**Plasmodium falciparum PF3D7_1025100 glutamine--fructose-6-phosphate transaminase (isomerizing)**

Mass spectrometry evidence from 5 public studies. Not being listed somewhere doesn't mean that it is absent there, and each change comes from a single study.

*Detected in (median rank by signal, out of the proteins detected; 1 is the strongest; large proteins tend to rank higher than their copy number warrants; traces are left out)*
gametocytes | rank 1500 of 4300 (1 study)
stage V gametocytes | rank 1200 of 2300 (1 study)
cultured cells (Plasmodium falciparum with Homo sapiens) | rank 1300 of 2500 (1 study)
cultured cells | rank 1900 of 3800 (2 studies, 1300 to 2400)
asexual blood stage (Plasmodium falciparum with Homo sapiens) | rank 3000 of 5900 (1 study)